FAPy-adenine

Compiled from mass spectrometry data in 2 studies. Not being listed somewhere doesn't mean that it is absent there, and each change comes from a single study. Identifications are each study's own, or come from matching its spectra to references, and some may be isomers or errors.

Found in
- cultured cells (Eggerthella lenta) — 1 study
- cultured cells (Fusobacterium nucleatum) — 1 study
- cerebral cortex (Mus musculus) — 1 study